# Epsin 1 (EPN1), Sus scrofa

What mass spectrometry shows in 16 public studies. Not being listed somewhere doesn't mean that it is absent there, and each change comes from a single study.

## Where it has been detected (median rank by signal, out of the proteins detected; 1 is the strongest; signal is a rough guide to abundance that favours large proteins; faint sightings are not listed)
  cerebral cortex [#770 of 4600 (1 study)]
  caudate nucleus [#850 of 5100 (1 study)]
  glomerulus [#530 of 1400 (1 study)]
  endometrium [#1500 of 5100 (1 study)]
  anterior pituitary cells [#1800 of 6400 (1 study)]
  lung [#1500 of 4600 (1 study)]
  pancreatic ductal organoids [#2200 of 8300 (1 study)]
  pancreas [#2000 of 6500 (2 studies, 1500 to 2500)]
  lung lower lobe [#1500 of 3200 (1 study)]
  lung [#1700 of 4200 (2 studies, 1600 to 1800)]
  lung upper lobe [#1500 of 2900 (1 study)]
  longissimus dorsi muscle [#2000 of 5100 (1 study)]
  IPEC-J2 cells [#1300 of 2000 (1 study)]
  IPEC-J2 cells (Sus scrofa with Salmonella enterica) [#1400 of 2100 (1 study)]
  heart left ventricle [#2000 of 3500 (1 study)]
  liver [#2500 of 5600 (1 study)]
  proximal colon [#2400 of 3500 (1 study)]